TFEW – Ovotransferrin, Gallus gallus

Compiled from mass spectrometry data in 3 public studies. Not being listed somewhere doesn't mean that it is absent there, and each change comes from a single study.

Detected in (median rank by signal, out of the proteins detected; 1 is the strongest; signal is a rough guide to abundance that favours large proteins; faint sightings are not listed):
* egg yolk  #7 of 58 (1 study)
* blood serum  #12 of 29 (1 study)

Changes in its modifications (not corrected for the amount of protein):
* S211 phosphorylation (Q4ADG4): 4 h incubation at 37.8 °C vs diapause — chicken embryos (blastoderm) — 1.5-fold lower (n=3)
* S32 phosphorylation (Q4ADG4): diapause (cold storage at 16 °C for about a week) vs fresh — chicken embryos (blastoderm) — 1.3-fold higher (n=3)
* S441 phosphorylation (Q4ADG4): 4 h incubation at 37.8 °C vs diapause — chicken embryos (blastoderm) — 1.4-fold lower (n=3)